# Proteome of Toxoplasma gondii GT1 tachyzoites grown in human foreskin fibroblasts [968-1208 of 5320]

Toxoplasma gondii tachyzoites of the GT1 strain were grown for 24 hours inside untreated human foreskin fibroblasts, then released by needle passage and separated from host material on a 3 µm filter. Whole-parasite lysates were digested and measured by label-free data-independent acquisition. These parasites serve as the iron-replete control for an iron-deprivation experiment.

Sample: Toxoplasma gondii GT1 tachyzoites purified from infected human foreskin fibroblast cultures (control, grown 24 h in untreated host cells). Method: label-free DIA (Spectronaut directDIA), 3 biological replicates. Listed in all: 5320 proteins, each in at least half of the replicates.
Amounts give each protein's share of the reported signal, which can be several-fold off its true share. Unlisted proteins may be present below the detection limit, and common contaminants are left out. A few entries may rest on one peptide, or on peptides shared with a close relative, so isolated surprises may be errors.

968. TGGT1_306670 hypothetical protein — 140 ppm
969. TGGT1_235170 ATPase, AAA family protein — 140 ppm
970. TGGT1_258740 putative eukaryotic initiation factor-2A — 140 ppm
971. TGGT1_290640 putative DNA mismatch repair protein MSH6-1 — 140 ppm
972. TGGT1_225550 phosphatidylserine decarboxylase — 140 ppm
973. TGGT1_209420 hypothetical protein — 140 ppm
974. TGGT1_312100 plasma membrane-type Ca(2+)-ATPase A1 PMCAA1 — 140 ppm
975. TGGT1_246170 ARID/BRIGHT DNA binding domain-containing protein — 140 ppm
976. TGGT1_214930 hypothetical protein — 140 ppm
977. TGGT1_271470 hypothetical protein — 140 ppm
978. TGGT1_240860 acyltransferase domain-containing protein — 140 ppm
979. TGGT1_309760 hypothetical protein — 140 ppm
980. TGGT1_270690 arginyl-tRNA synthetase — 140 ppm
981. TGGT1_202840 FHA domain-containing protein — 140 ppm
982. TGGT1_238950 putative fatty acyl-CoA desaturase — 140 ppm
983. TGGT1_277760 putative adenylosuccinate lyase — 130 ppm
984. TGGT1_235450 ubiquitin-conjugating enzyme subfamily protein — 130 ppm
985. TGGT1_254390 CRAL/TRIO domain-containing protein — 130 ppm
986. TGGT1_232080 hypothetical protein — 130 ppm
987. TGGT1_259710 protein kinase — 130 ppm
988. TGGT1_320740 hypothetical protein — 130 ppm
989. TGGT1_258070 hypothetical protein — 130 ppm
990. TGGT1_231130 hypothetical protein — 130 ppm
991. TGGT1_238180 putative 26s proteasome regulatory complex subunit — 130 ppm
992. TGGT1_203450 DUF3228 domain-containing protein — 130 ppm
993. TGGT1_218220 putative cell-cycle-associated protein kinase CDK — 130 ppm
994. TGGT1_228490 hypothetical protein — 130 ppm
995. TGGT1_290920 oxidoreductase, 2OG-Fe(II) oxygenase family protein — 130 ppm
996. TGGT1_218240 hypothetical protein — 130 ppm
997. TGGT1_232190 Sec7 domain-containing protein — 130 ppm
998. TGGT1_276170 phosphatidylinositol 3- and 4-kinase — 130 ppm
999. TGGT1_267500 hypothetical protein — 130 ppm
1000. TGGT1_315930 putative integral membrane protein, DUF56 family protein — 130 ppm
1001. TGGT1_210790 putative dihydroorotate dehydrogenase reveal — 130 ppm
1002. TGGT1_235490 hypothetical protein — 130 ppm
1003. TGGT1_305820 SGS domain-containing protein — 130 ppm
1004. TGGT1_287180 hypothetical protein — 130 ppm
1005. TGGT1_269250 Mov34/MPN/PAD-1 family protein — 130 ppm
1006. TGGT1_263720 HMG (high mobility group) box domain-containing protein — 130 ppm
1007. TGGT1_361650 proteasome/cyclosome repeat protein — 130 ppm
1008. TGGT1_247195 microneme protein MIC15 — 130 ppm
1009. TGGT1_270830 small nuclear ribonucleoprotein — 130 ppm
1010. TGGT1_235380 hypothetical protein — 130 ppm
1011. TGGT1_232180 UBA/TS-N domain-containing protein — 130 ppm
1012. TGGT1_310070 putative methyltransferase — 130 ppm
1013. TGGT1_259880 hypothetical protein — 130 ppm
1014. TGGT1_301170 SAG-related sequence SRS19D — 130 ppm
1015. TGGT1_272290 pyruvate dehydrogenase complex subunit PD-HE1Beta — 130 ppm
1016. TGGT1_240090 putative rhoptry kinase family protein ROP34 — 130 ppm
1017. TGGT1_201380 putative chorismate synthase — 130 ppm
1018. TGGT1_251630 slc30a2 protein — 130 ppm
1019. TGGT1_202830 putative Elicitor-responsive protein — 130 ppm
1020. TGGT1_221180 hypothetical protein — 130 ppm
1021. TGGT1_287480 hypothetical protein — 130 ppm
1022. TGGT1_290840 serine protease — 130 ppm
1023. TGGT1_208450 protease inhibitor PI2 — 130 ppm
1024. TGGT1_208830 hypothetical protein — 130 ppm
1025. TGGT1_312480 putative uracil phosphoribosyltransferase FUR1 — 130 ppm
1026. TGGT1_316330 superoxide dismutase SOD2 — 130 ppm
1027. TGGT1_261440 ARM repeats containing protein — 130 ppm
1028. TGGT1_267420 putative mago nashi family protein 2 — 130 ppm
1029. TGGT1_216810 5'-nucleotidase, C-terminal domain-containing protein — 120 ppm
1030. TGGT1_223710 tetratricopeptide repeat-containing protein — 120 ppm
1031. TGGT1_290170 kelch repeat domain containing/Serine/threonine protein phosphatase protein — 120 ppm
1032. TGGT1_246550 aspartyl protease ASP3 — 120 ppm
1033. TGGT1_310460 — 120 ppm
1034. TGGT1_280700 arginine decarboxylase — 120 ppm
1035. TGGT1_229930 p25-alpha family protein — 120 ppm
1036. TGGT1_230690 LNS2 (Lipin/Ned1/Smp2) protein — 120 ppm
1037. TGGT1_219630 flavodoxin domain-containing protein — 120 ppm
1038. TGGT1_258770 putative polypeptide n-acetylgalactosaminyltransferase 12 — 120 ppm
1039. TGGT1_266080 hypothetical protein — 120 ppm
1040. TGGT1_311690 UBA/TS-N domain-containing protein — 120 ppm
1041. TGGT1_309800 RNA recognition motif-containing protein — 120 ppm
1042. TGGT1_226890 hypothetical protein — 120 ppm
1043. TGGT1_316140 hypothetical protein — 120 ppm
1044. TGGT1_216050 tetratricopeptide repeat-containing protein — 120 ppm
1045. TGGT1_321420 kelch repeat-containing protein — 120 ppm
1046. TGGT1_320180 SAG-related sequence SRS16C — 120 ppm
1047. TGGT1_309265 oxidoreductase, short chain dehydrogenase/reductase family protein — 120 ppm
1048. TGGT1_231070 protein kinase — 120 ppm
1049. TGGT1_208590 putative vacuolar ATP synthase subunit 54kD — 120 ppm
1050. TGGT1_313910 RNA recognition motif 2 protein — 120 ppm
1051. TGGT1_225160 hypothetical protein — 120 ppm
1052. TGGT1_233190 SKIP/SNW domain-containing protein — 120 ppm
1053. TGGT1_240430 glyoxalase family protein — 120 ppm
1054. TGGT1_298630 vacuolar transporter chaperone VTC2 — 120 ppm
1055. TGGT1_225260 DNA-directed RNA polymerase II RPB1 — 120 ppm
1056. TGGT1_247770 hypothetical protein — 120 ppm
1057. TGGT1_242660 putative vacuolar sorting protein 35 — 120 ppm
1058. TGGT1_315860 EF hand domain-containing protein — 120 ppm
1059. TGGT1_244440 nucleoside transporter protein — 120 ppm
1060. TGGT1_290030 hypothetical protein — 120 ppm
1061. TGGT1_310320 calreticulin family protein — 120 ppm
1062. TGGT1_320480 — 120 ppm
1063. TGGT1_305270 hypothetical protein — 120 ppm
1064. TGGT1_256840 hypothetical protein — 120 ppm
1065. TGGT1_260310 ATP-binding cassette transporter ABC.B1 — 120 ppm
1066. TGGT1_290730 CS domain-containing protein — 120 ppm
1067. TGGT1_321450 Myb family DNA-binding domain-containing protein — 120 ppm
1068. TGGT1_249650 putative apolipoprotein A-I binding protein — 120 ppm
1069. TGGT1_258826 hypothetical protein — 120 ppm
1070. TGGT1_312050 putative small GTPase Rab2 — 120 ppm
1071. TGGT1_318730 glycosyl transferase — 120 ppm
1072. TGGT1_291980 HECT-domain (ubiquitin-transferase) domain-containing protein — 120 ppm
1073. TGGT1_268870 tetratricopeptide repeat-containing protein — 120 ppm
1074. TGGT1_288680 endonuclease IV APN — 120 ppm
1075. TGGT1_320100 RNA recognition motif-containing protein — 120 ppm
1076. TGGT1_306970 thymidylate kinase — 120 ppm
1077. TGGT1_244880 DNA-directed RNA polymerase I RPA1 — 120 ppm
1078. TGGT1_310360 hypothetical protein — 120 ppm
1079. TGGT1_216060 hypothetical protein — 120 ppm
1080. TGGT1_233230 RNA-binding protein 8A family protein — 120 ppm
1081. TGGT1_297650 Ser/Thr phosphatase family protein — 110 ppm
1082. TGGT1_310430B Hsp90 domain-containing protein — 110 ppm
1083. TGGT1_304740 rhoptry kinase family protein ROP35 — 110 ppm
1084. TGGT1_255340 tetratricopeptide repeat-containing protein — 110 ppm
1085. TGGT1_315620 putative vacuolar ATP synthase subunit C — 110 ppm
1086. TGGT1_266970 hypothetical protein — 110 ppm
1087. TGGT1_320140 putative ubiquinol-cytochrome c reductase hinge protein — 110 ppm
1088. TGGT1_321340 putative membrane protein — 110 ppm
1089. TGGT1_233010 putative cell-cycle-assocaited protein kinase ERK7 — 110 ppm
1090. TGGT1_309570 DEAD/DEAH box helicase domain-containing protein — 110 ppm
1091. TGGT1_219170 hypothetical protein — 110 ppm
1092. TGGT1_314780 myosin G — 110 ppm
1093. TGGT1_214880 hypothetical protein — 110 ppm
1094. TGGT1_257740 UMP-CMP kinase — 110 ppm
1095. TGGT1_224980 hypothetical protein — 110 ppm
1096. TGGT1_314820 putative atp synthase F1, epsilon subunit — 110 ppm
1097. TGGT1_301420 hypothetical protein — 110 ppm
1098. TGGT1_223880 zinc finger, C3HC4 type (RING finger) domain-containing protein — 110 ppm
1099. TGGT1_286530 hypothetical protein — 110 ppm
1100. TGGT1_211040 Sec61beta family protein — 110 ppm
1101. TGGT1_225990 acyl transferase domain-containing protein — 110 ppm
1102. TGGT1_264860 zinc finger, C3HC4 type (RING finger) domain-containing protein — 110 ppm
1103. TGGT1_228360 putative peptidyl-prolyl isomerase FKBP12 — 110 ppm
1104. TGGT1_248370 putative prefoldin subunit 6 — 110 ppm
1105. TGGT1_239010 hypothetical protein — 110 ppm
1106. TGGT1_263470 ubiquitin carboxyl-terminal hydrolase UCHL3 — 110 ppm
1107. TGGT1_220510 hypothetical protein — 110 ppm
1108. TGGT1_288460 hypothetical protein — 110 ppm
1109. TGGT1_310900 AP2 domain transcription factor AP2XI-2 — 110 ppm
1110. TGGT1_212270 hypothetical protein — 110 ppm
1111. TGGT1_299780 hypothetical protein — 110 ppm
1112. TGGT1_272010 Gar1 protein RNA binding region protein — 110 ppm
1113. TGGT1_227910 hypothetical protein — 110 ppm
1114. TGGT1_233000 KOW motif domain-containing protein — 110 ppm
1115. TGGT1_217050 ADA2-A transcriptional co-activator SAGA component — 110 ppm
1116. TGGT1_214600 hypothetical protein — 110 ppm
1117. TGGT1_213670 hypothetical protein — 110 ppm
1118. TGGT1_269800 putative glutamine-dependent NAD(+) synthetase protein — 110 ppm
1119. TGGT1_262150 kelch repeat and K+ channel tetramerisation domain containing protein — 110 ppm
1120. TGGT1_294610 putative histone lysine methyltransferase, SET — 110 ppm
1121. TGGT1_238100 transmembrane protein — 110 ppm
1122. TGGT1_203240 hypothetical protein — 110 ppm
1123. TGGT1_213800 putative protein phosphatase 2b regulatory subunit — 110 ppm
1124. TGGT1_246100 putative phosducin — 110 ppm
1125. TGGT1_308920 splicing factor U2AF protein — 110 ppm
1126. TGGT1_292950 hypothetical protein — 110 ppm
1127. TGGT1_281920 V-type ATPase, D subunit protein — 110 ppm
1128. TGGT1_308870 hypothetical protein — 110 ppm
1129. TGGT1_262720 putative eukaryotic initiation factor-1A — 110 ppm
1130. TGGT1_216220 AP2 domain transcription factor AP2XI-5 — 110 ppm
1131. TGGT1_235140 hypothetical protein — 110 ppm
1132. TGGT1_215610 hypothetical protein — 110 ppm
1133. TGGT1_251850 serine/threonine protein phosphatase — 110 ppm
1134. TGGT1_206690 glideosome-associated protein with multiple-membrane spans GAPM2B — 110 ppm
1135. TGGT1_314480 hypothetical protein — 110 ppm
1136. TGGT1_237820 IMC sub-compartment protein ISP2 — 110 ppm
1137. TGGT1_258090 hypothetical protein — 110 ppm
1138. TGGT1_294770 Armadillo/beta-catenin family repeat-containing protein — 100 ppm
1139. TGGT1_203390 CRAL/TRIO domain-containing protein — 100 ppm
1140. TGGT1_228400 WD domain, G-beta repeat-containing protein — 100 ppm
1141. TGGT1_239310 ribulose 5-phosphate isomerase — 100 ppm
1142. TGGT1_291640 aspartate carbamoyltransferase — 100 ppm
1143. TGGT1_261450 hypothetical protein — 100 ppm
1144. TGGT1_267620 multi-pass transmembrane protein — 100 ppm
1145. TGGT1_301180 SAG-related sequence SRS19F — 100 ppm
1146. TGGT1_293670 transcription elongation factor A TFIIS — 100 ppm
1147. TGGT1_226510 Sec23/Sec24 trunk domain-containing protein — 100 ppm
1148. TGGT1_225200 hypothetical protein — 100 ppm
1149. TGGT1_215280 succinate dehydrogenase — 100 ppm
1150. TGGT1_309140 transducin beta-like protein TBL1 — 100 ppm
1151. TGGT1_222400 hypothetical protein — 100 ppm
1152. TGGT1_315210 putative rhoptry protein — 100 ppm
1153. TGGT1_291300 putative RER1 protein — 100 ppm
1154. TGGT1_249480 tetratricopeptide repeat-containing protein — 100 ppm
1155. TGGT1_266460 putative small ubiquitin family modifier — 100 ppm
1156. TGGT1_305040 HEAT repeat-containing protein — 100 ppm
1157. TGGT1_219810 hypothetical protein — 100 ppm
1158. TGGT1_301390 putative ribosome biogenesis protein BOP1 — 100 ppm
1159. TGGT1_211710 TB2/DP1, HVA22 family protein — 100 ppm
1160. TGGT1_267550 leucine-rich repeat protein LRR1 — 100 ppm
1161. TGGT1_246340 DnaJ domain-containing protein — 100 ppm
1162. TGGT1_286230 hypothetical protein — 100 ppm
1163. TGGT1_227800 EF hand domain-containing protein — 100 ppm
1164. TGGT1_222360 hypothetical protein — 100 ppm
1165. TGGT1_314790 putative small nuclear ribonucleoprotein G — 100 ppm
1166. TGGT1_291330 RNA recognition motif-containing protein — 100 ppm
1167. TGGT1_314070 hypothetical protein — 100 ppm
1168. TGGT1_294220 hypothetical protein — 100 ppm
1169. TGGT1_246920 glutathione reductase — 100 ppm
1170. TGGT1_215560 histone arginine methyltransferase PRMT5 — 100 ppm
1171. TGGT1_293510 poly(ADP-ribose) polymerase and DNA-Ligase Zn-finger region domain-containing protein — 100 ppm
1172. TGGT1_271350 bifunctional protein FolC subfamily protein — 100 ppm
1173. TGGT1_248850 methionine aminopeptidase — 100 ppm
1174. TGGT1_238190 DNA-directed RNA polymerase II RPB3 — 100 ppm
1175. TGGT1_305240 XPA binding protein 2 family protein — 100 ppm
1176. TGGT1_209190 ABC transporter transmembrane region domain-containing protein — 99 ppm
1177. TGGT1_258050 actin like protein ALP2a — 99 ppm
1178. TGGT1_242830 putative XRN 5'-3' exonuclease — 99 ppm
1179. TGGT1_243540 WD domain, G-beta repeat-containing protein — 99 ppm
1180. TGGT1_261000 MutS domain V domain-containing protein — 99 ppm
1181. TGGT1_219250 acetyltransferase, GNAT family protein — 98 ppm
1182. TGGT1_216930 cholinephosphate cytidylyltransferase — 98 ppm
1183. TGGT1_237560 iron-sulfur cluster protein ISCU — 98 ppm
1184. TGGT1_205040 PGAP1 family protein — 98 ppm
1185. TGGT1_224110 putative adhesion regulating molecule region protein — 98 ppm
1186. TGGT1_292120 membrane occupation and recognition nexus protein MORN2 — 98 ppm
1187. TGGT1_295340 UV excision repair protein Rad23 protein — 98 ppm
1188. TGGT1_246330 CRAL/TRIO domain-containing protein — 98 ppm
1189. TGGT1_231190 arsenite-activated ATPase family protein — 98 ppm
1190. TGGT1_284050 DEAD/DEAH box helicase domain-containing protein — 98 ppm
1191. TGGT1_202550 NLI interacting factor family phosphatase — 98 ppm
1192. TGGT1_248360 hypothetical protein — 97 ppm
1193. TGGT1_269200 putative crooked neck family 1 protein isoform 2 — 97 ppm
1194. TGGT1_297970 aspartyl aminopeptidase — 97 ppm
1195. TGGT1_272520 hypothetical protein — 97 ppm
1196. TGGT1_283710 longevity-assurance protein (LAG1) domain-containing protein — 97 ppm
1197. TGGT1_269442 putative calmodulin — 97 ppm
1198. TGGT1_236910 putative U2 snRNP auxiliary factor — 97 ppm
1199. TGGT1_258870B hypothetical protein — 97 ppm
1200. TGGT1_267100 protein phosphatase 2C domain-containing protein — 96 ppm
1201. TGGT1_240640 casein kinase I — 96 ppm
1202. TGGT1_313480 hypothetical protein — 96 ppm
1203. TGGT1_213520 peptidase M20D, amidohydrolase — 96 ppm
1204. TGGT1_237010 hypothetical protein — 96 ppm
1205. TGGT1_320080 hypothetical protein — 96 ppm
1206. TGGT1_250830 SAC3/GANP family protein — 95 ppm
1207. TGGT1_257750 homocysteine s-methyltransferase domain-containing protein — 95 ppm
1208. TGGT1_311160 PWI domain-containing protein — 95 ppm